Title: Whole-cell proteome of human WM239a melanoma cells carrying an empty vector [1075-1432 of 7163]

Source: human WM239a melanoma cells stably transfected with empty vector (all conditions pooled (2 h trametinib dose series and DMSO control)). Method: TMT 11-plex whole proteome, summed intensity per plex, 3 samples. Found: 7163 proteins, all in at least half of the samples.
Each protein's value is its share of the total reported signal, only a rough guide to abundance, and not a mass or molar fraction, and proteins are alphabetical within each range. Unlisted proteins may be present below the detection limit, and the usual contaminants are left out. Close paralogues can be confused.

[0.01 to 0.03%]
ABCB6 ATP-binding cassette sub-family B member 6
ABHD14B Putative protein-lysine deacylase ABHD14B
ABRACL Costars family protein ABRACL
ACACA Acetyl-CoA carboxylase 1
ACBD3 Golgi resident protein GCP60
ACIN1 Apoptotic chromatin condensation inducer in the nucleus
ACOT9 Acyl-coenzyme A thioesterase 9, mitochondrial
ACSS3 Acyl-CoA synthetase short-chain family member 3, mitochondrial
ACTL6A Actin-like protein 6A
ACY1 Aminoacylase-1
AFG2A ATPase family gene 2 protein homolog A
AK3 GTP:AMP phosphotransferase AK3, mitochondrial
AKR1A1 Aldo-keto reductase family 1 member A1
AKR7A2 Aflatoxin B1 aldehyde reductase member 2
AKT3 RAC-gamma serine/threonine-protein kinase
ALDH18A1 Delta-1-pyrroline-5-carboxylate synthase
ALDH1B1 Aldehyde dehydrogenase X, mitochondrial
ALDH3A2 Aldehyde dehydrogenase family 3 member A2
ALDH4A1 Delta-1-pyrroline-5-carboxylate dehydrogenase, mitochondrial
ANP32E Acidic leucine-rich nuclear phosphoprotein 32 family member E
ANXA11 Annexin A11
AP1G1 AP-1 complex subunit gamma-1
AP1M1 AP-1 complex subunit mu-1
AP2M1 AP-2 complex subunit mu
ARHGAP1 Rho GTPase-activating protein 1
ARHGAP18 Rho GTPase-activating protein 18
ARHGEF1 Rho guanine nucleotide exchange factor 1
ARHGEF2 Rho guanine nucleotide exchange factor 2
ARL6IP5 PRA1 family protein 3
ARL8B ADP-ribosylation factor-like protein 8B
ARMC9 LisH domain-containing protein ARMC9
ARPC3 Actin-related protein 2/3 complex subunit 3
ASCC3 Activating signal cointegrator 1 complex subunit 3
ASH1L Histone-lysine N-methyltransferase ASH1L
ATAD3A ATPase family AAA domain-containing protein 3A
ATP2B1 Plasma membrane calcium-transporting ATPase 1
ATP5F1D ATP synthase F(1) complex subunit delta, mitochondrial
ATP5F1E/ATP5F1EP2 ATP synthase F(1) complex subunit epsilon, mitochondrial
ATP5IF1 ATPase inhibitor, mitochondrial
ATP5MG ATP synthase F(0) complex subunit g, mitochondrial
ATP6V0A1 V-type proton ATPase 116 kDa subunit a 1
ATP6V1D V-type proton ATPase subunit D
BAG2 BAG family molecular chaperone regulator 2
BAX Apoptosis regulator BAX
BCLAF1 Bcl-2-associated transcription factor 1
BLMH Bleomycin hydrolase
BLVRA Biliverdin reductase A
BOLA2 BolA-like protein 2
CARS2 Probable cysteine--tRNA ligase, mitochondrial
CAST Calpastatin
CBX5 Chromobox protein homolog 5
CCDC124 Coiled-coil domain-containing protein 124
CD109 CD109 antigen
CD2AP CD2-associated protein
CDC5L Cell division cycle 5-like protein
CDH2 Cadherin-2
CDK1 Cyclin-dependent kinase 1
CDK11B Cyclin-dependent kinase 11B
CDK12 Cyclin-dependent kinase 12
CDK2 Cyclin-dependent kinase 2
CFL2 Cofilin-2
CHMP4B Charged multivesicular body protein 4b
CHORDC1 Cysteine and histidine-rich domain-containing protein 1
CIRBP Cold-inducible RNA-binding protein
CISD2 CDGSH iron-sulfur domain-containing protein 2
CLCN7 H(+)/Cl(-) exchange transporter 7
CLINT1 Clathrin interactor 1
CLPX ATP-dependent clpX-like chaperone, mitochondrial
CMPK1 UMP-CMP kinase
CNOT1 CCR4-NOT transcription complex subunit 1
CNOT7 CCR4-NOT transcription complex subunit 7
CNPY2 Protein canopy homolog 2
COLGALT1 Procollagen galactosyltransferase 1
COMT Catechol O-methyltransferase
COPE Coatomer subunit epsilon
COPS3 COP9 signalosome complex subunit 3
COPS6 COP9 signalosome complex subunit 6
COPZ1 Coatomer subunit zeta-1
COX6A1 Cytochrome c oxidase subunit 6A1, mitochondrial
COX7A2 Cytochrome c oxidase subunit 7A2, mitochondrial
COX7C Cytochrome c oxidase subunit 7C, mitochondrial
CPNE1 Copine-1
CPSF6 Cleavage and polyadenylation specificity factor subunit 6
CPT1A Carnitine O-palmitoyltransferase 1, liver isoform
CTHRC1 Collagen triple helix repeat-containing protein 1
CTSA Lysosomal protective protein
CTSC Dipeptidyl peptidase 1
CUL4B Cullin-4B
CYCS Cytochrome c
DAD1 Dolichyl-diphosphooligosaccharide--protein glycosyltransferase subunit DAD1
DARS2 Aspartate--tRNA ligase, mitochondrial
DBN1 Drebrin
DDX10 Probable ATP-dependent RNA helicase DDX10
DDX39A ATP-dependent RNA helicase DDX39A
DHX36 ATP-dependent DNA/RNA helicase DHX36
DKC1 H/ACA ribonucleoprotein complex subunit DKC1
DNAJA1 DnaJ homolog subfamily A member 1
DNAJA2 DnaJ homolog subfamily A member 2
DNAJC7 DnaJ homolog subfamily C member 7
DNM1L Dynamin-1-like protein
DOCK7 Dedicator of cytokinesis protein 7
DYNLRB1/DYNLRB2 Dynein light chain roadblock-type 1
ECHDC1 Ethylmalonyl-CoA decarboxylase
ECHS1 Enoyl-CoA hydratase, mitochondrial
ECPAS Proteasome adapter and scaffold protein ECM29
EDF1 Endothelial differentiation-related factor 1
EEF1E1 Eukaryotic translation elongation factor 1 epsilon-1
EFHD2 EF-hand domain-containing protein D2
EHD4 EH domain-containing protein 4
EIF2B1 Translation initiation factor eIF2B subunit alpha
EIF3H Eukaryotic translation initiation factor 3 subunit H
EIF3K Eukaryotic translation initiation factor 3 subunit K
EIF3M Eukaryotic translation initiation factor 3 subunit M
EMC1 ER membrane protein complex subunit 1
ENAH Protein enabled homolog
ENDOD1 Endonuclease domain-containing 1 protein
EPS8 Epidermal growth factor receptor kinase substrate 8
EWSR1 RNA-binding protein EWS
EXOSC10 Exosome complex component 10
FAM3C Protein FAM3C
FARSA Phenylalanine--tRNA ligase alpha subunit
FDXR NADPH:adrenodoxin oxidoreductase, mitochondrial
FERMT2 Fermitin family homolog 2
FTL Ferritin light chain
FTSJ3 pre-rRNA 2'-O-ribose RNA methyltransferase FTSJ3
FUBP3 Far upstream element-binding protein 3
GBE1 1,4-alpha-glucan-branching enzyme
GDI1 Rab GDP dissociation inhibitor alpha
GEMIN5 Gem-associated protein 5
GET3 ATPase GET3
GGCT Gamma-glutamylcyclotransferase
GIGYF2 GRB10-interacting GYF protein 2
GNAI3 Guanine nucleotide-binding protein G(i) subunit alpha-3
GNAS Guanine nucleotide-binding protein G(s) subunit alpha isoforms short
GNG12 Guanine nucleotide-binding protein G(I)/G(S)/G(O) subunit gamma-12
GNL3 Guanine nucleotide-binding protein-like 3
GOLGA3 Golgin subfamily A member 3
GOLGB1 Golgin subfamily B member 1
GOT1 Aspartate aminotransferase, cytoplasmic
GPS1 COP9 signalosome complex subunit 1
GRB2 Growth factor receptor-bound protein 2
GRSF1 G-rich sequence factor 1
GSTM4 Glutathione S-transferase Mu 4
GTPBP4 GTP-binding protein 4
H1-2 Histone H1.2
HAT1 Histone acetyltransferase type B catalytic subunit
HCFC1 Host cell factor 1
HEATR1 HEAT repeat-containing protein 1
HERC2 E3 ubiquitin-protein ligase HERC2
HGS Hepatocyte growth factor-regulated tyrosine kinase substrate
HIBCH 3-hydroxyisobutyryl-CoA hydrolase, mitochondrial
HK2 Hexokinase-2
HMOX2 Heme oxygenase 2
HNRNPH2 Heterogeneous nuclear ribonucleoprotein H2
HNRNPH3 Heterogeneous nuclear ribonucleoprotein H3
HPCAL1/HPCA Hippocalcin-like protein 1
HPRT1 Hypoxanthine-guanine phosphoribosyltransferase
HSDL1 Inactive hydroxysteroid dehydrogenase-like protein 1
HTATIP2 Protein HTATIP2
IDH2 Isocitrate dehydrogenase [NADP], mitochondrial
IGF2BP1 Insulin-like growth factor 2 mRNA-binding protein 1
IGSF3 Immunoglobulin superfamily member 3
IMPA1 Inositol monophosphatase 1
IMPDH1 Inosine-5'-monophosphate dehydrogenase 1
IPO9 Importin-9
ITGA3 Integrin alpha-3
ITGB5 Integrin beta-5
ITPR2 Inositol 1,4,5-trisphosphate-gated calcium channel ITPR2
ITPR3 Inositol 1,4,5-trisphosphate-gated calcium channel ITPR3
KPNA1 Importin subunit alpha-5
KPNA4 Importin subunit alpha-3
LAMA4 Laminin subunit alpha-4
LANCL1 Glutathione S-transferase LANCL1
LIMS1 LIM and senescent cell antigen-like-containing domain protein 1
LONP1 Lon protease homolog, mitochondrial
LPCAT2 Lysophosphatidylcholine acyltransferase 2
LUC7L3 Luc7-like protein 3
LYAR Cell growth-regulating nucleolar protein
LYPLA1 Acyl-protein thioesterase 1
LYPLA2 Acyl-protein thioesterase 2
M6PR Cation-dependent mannose-6-phosphate receptor
MAGOHB/MAGOH Protein mago nashi homolog 2
MAN2B1 Lysosomal alpha-mannosidase
MANF Mesencephalic astrocyte-derived neurotrophic factor
MAP1B Microtubule-associated protein 1B
MAPRE2 Microtubule-associated protein RP/EB family member 2
MARCKS Myristoylated alanine-rich C-kinase substrate
MAT2B Methionine adenosyltransferase 2 subunit beta
MBNL1 Muscleblind-like protein 1
MCTS1 Malignant T-cell-amplified sequence 1
MDN1 Midasin
MOGS Mannosyl-oligosaccharide glucosidase
MOV10 Helicase MOV-10
MRPL12 Large ribosomal subunit protein bL12m
MTCH2 Mitochondrial carrier homolog 2
MTR Methionine synthase
MTREX Exosome RNA helicase MTR4
MYH14 Myosin-14
MYO9B Unconventional myosin-IXb
NAE1 NEDD8-activating enzyme E1 regulatory subunit
NANS N-acetylneuraminate-9-phosphate synthase
NAP1L4 Nucleosome assembly protein 1-like 4
NAXE NAD(P)H-hydrate epimerase
NCSTN Nicastrin
NDRG1 Protein NDRG1
NDUFA9 NADH dehydrogenase [ubiquinone] 1 alpha subcomplex subunit 9, mitochondrial
NDUFAF4 NADH dehydrogenase [ubiquinone] 1 alpha subcomplex assembly factor 4
NDUFV1 NADH dehydrogenase [ubiquinone] flavoprotein 1, mitochondrial
NIPSNAP2 Protein NipSnap homolog 2
NPLOC4 Nuclear protein localization protein 4 homolog
NSFL1C NSFL1 cofactor p47
NT5DC1 5'-nucleotidase domain-containing protein 1
NUCB2 Nucleobindin-2
NUP133 Nuclear pore complex protein Nup133
NUP214 Nuclear pore complex protein Nup214
OAT Ornithine aminotransferase, mitochondrial
OSBP Oxysterol-binding protein 1
OXCT1 Succinyl-CoA:3-ketoacid coenzyme A transferase 1, mitochondrial
PAK2 Serine/threonine-protein kinase PAK 2
PBK Lymphokine-activated killer T-cell-originated protein kinase
PDCD10 Programmed cell death protein 10
PDCD11 Protein RRP5 homolog
PDIA5 Protein disulfide-isomerase A5
PDLIM5 PDZ and LIM domain protein 5
PDLIM7 PDZ and LIM domain protein 7
PFDN5 Prefoldin subunit 5
PFKL ATP-dependent 6-phosphofructokinase, liver type
PFKM ATP-dependent 6-phosphofructokinase, muscle type
PGAM5 Serine/threonine-protein phosphatase PGAM5, mitochondrial
PGLS 6-phosphogluconolactonase
PGM3 Phosphoacetylglucosamine mutase
PITPNA Phosphatidylinositol transfer protein alpha isoform
PITRM1 Presequence protease, mitochondrial
PLP2 Proteolipid protein 2
PLXNA1 Plexin-A1
PMM2 Phosphomannomutase 2
PNN Pinin
POFUT1 GDP-fucose protein O-fucosyltransferase 1
POGLUT3 Protein O-glucosyltransferase 3
POLDIP2 Polymerase delta-interacting protein 2
POLDIP3 Polymerase delta-interacting protein 3
POLR2A DNA-directed RNA polymerase II subunit RPB1
POLR2B DNA-directed RNA polymerase II subunit RPB2
PPP1R12A Protein phosphatase 1 regulatory subunit 12A
PRPF6 Pre-mRNA-processing factor 6
PSMB2 Proteasome subunit beta type-2
PUS7 Pseudouridylate synthase 7 homolog
QKI KH domain-containing RNA-binding protein QKI
RAB10 Ras-related protein Rab-10
RAB13 Ras-related protein Rab-13
RAB3GAP1 Rab3 GTPase-activating protein catalytic subunit
RAB43 Ras-related protein Rab-43
RAD50 DNA repair protein RAD50
RAE1 mRNA export factor RAE1
RAI14 Ankycorbin
RALA Ras-related protein Ral-A
RAP1GDS1 Rap1 GTPase-GDP dissociation stimulator 1
RBM12 RNA-binding protein 12
RBM25 RNA-binding protein 25
RBM39 RNA-binding protein 39
RBM4 RNA-binding protein 4
RBM8A RNA-binding protein 8A
RCC1 Regulator of chromosome condensation
RECQL5 ATP-dependent DNA helicase Q5
REEP5 Receptor expression-enhancing protein 5
RHEB GTP-binding protein Rheb
ROCK1 Rho-associated protein kinase 1
RPL22L1 Ribosomal protein eL22-like
RRS1 Ribosome biogenesis regulatory protein homolog
S100A13 Protein S100-A13
SAR1A Small COPII coat GTPase SAR1A
SCAMP3 Secretory carrier-associated membrane protein 3
SEC13 Protein SEC13 homolog
SEC24A Protein transport protein Sec24A
SEC61A1 Protein transport protein Sec61 subunit alpha isoform 1
SEC63 Translocation protein SEC63 homolog
SEPTIN8 Septin-8
SERPINA3 Alpha-1-antichymotrypsin
SERPINB6 Serpin B6
SERPINB8 Serpin B8
SF1 Splicing factor 1
SFXN3 Sideroflexin-3
SH3GL1 Endophilin-A2
SKIC3 Superkiller complex protein 3
SLC1A4 Neutral amino acid transporter A
SLC25A11 Mitochondrial 2-oxoglutarate/malate carrier protein
SLC25A24 Mitochondrial adenyl nucleotide antiporter SLC25A24
SMARCA4 SWI/SNF-related matrix-associated actin-dependent regulator of chromatin subfamily A member 4
SMC1A Structural maintenance of chromosomes protein 1A
SMC3 Structural maintenance of chromosomes protein 3
SNRPB2 U2 small nuclear ribonucleoprotein B''
SNRPD1 Small nuclear ribonucleoprotein Sm D1
SNRPD3 Small nuclear ribonucleoprotein Sm D3
SNRPN/SNRPB Small nuclear ribonucleoprotein-associated protein N
SNTB1 Beta-1-syntrophin
SNX2 Sorting nexin-2
SOAT1 Sterol O-acyltransferase 1
SORT1 Sortilin
SOX10 Transcription factor SOX-10
SPCS2 Signal peptidase complex subunit 2
SPRY4 Protein sprouty homolog 4
SRM Spermidine synthase
SRRM2 Serine/arginine repetitive matrix protein 2
SRSF5 Serine/arginine-rich splicing factor 5
SRSF9 Serine/arginine-rich splicing factor 9
STAU1 Double-stranded RNA-binding protein Staufen homolog 1
STOML2 Stomatin-like protein 2, mitochondrial
STUB1 E3 ubiquitin-protein ligase CHIP
STX3 Syntaxin-3
STX7 Syntaxin-7
SUN2 SUN domain-containing protein 2
SUPT5H Transcription elongation factor SPT5
SURF4 Surfeit locus protein 4
SYNE2 Nesprin-2
TANC1 Protein TANC1
TARDBP TAR DNA-binding protein 43
TBCE Tubulin-specific chaperone E
TBL3 Transducin beta-like protein 3
TBRG4 FAST kinase domain-containing protein 4
TCEA1 Transcription elongation factor A protein 1
TDRD7 Tudor domain-containing protein 7
TFG Protein TFG
TIMM13 Mitochondrial import inner membrane translocase subunit Tim13
TM9SF2 Transmembrane 9 superfamily member 2
TMEM33 Transmembrane protein 33
TMEM43 Transmembrane protein 43
TMX3 Protein disulfide-isomerase TMX3
TNPO3 Transportin-3
TOP2A DNA topoisomerase 2-alpha
TPM1 Tropomyosin alpha-1 chain
TPP1 Tripeptidyl-peptidase 1
TRIM25 E3 ubiquitin/ISG15 ligase TRIM25
TSNAX Translin-associated protein X
TUBB2A Tubulin beta-2A chain
TUBB6 Tubulin beta-6 chain
TXNDC17 Thioredoxin domain-containing protein 17
U2AF1 Splicing factor U2AF 35 kDa subunit
UBA3 NEDD8-activating enzyme E1 catalytic subunit
UBA6 Ubiquitin-like modifier-activating enzyme 6
UBE2I SUMO-conjugating enzyme UBC9
UBE2K Ubiquitin-conjugating enzyme E2 K
UBQLN1 Ubiquilin-1
UBQLN4 Ubiquilin-4
UBTF Nucleolar transcription factor 1
UCHL5 Ubiquitin carboxyl-terminal hydrolase isozyme L5
UFM1 Ubiquitin-fold modifier 1
UPP1 Uridine phosphorylase 1
UQCRQ Cytochrome b-c1 complex subunit 8
USP10 Ubiquitin carboxyl-terminal hydrolase 10
USP9X Ubiquitin carboxyl-terminal hydrolase 9X
WNK1 Serine/threonine-protein kinase WNK1
XPO7 Exportin-7
YBX3 Y-box-binding protein 3
YKT6 Synaptobrevin homolog YKT6
YTHDF3 YTH domain-containing family protein 3
ZC3HAV1 Zinc finger CCCH-type antiviral protein 1
ZFR Zinc finger RNA-binding protein
ZMPSTE24 CAAX prenyl protease 1 homolog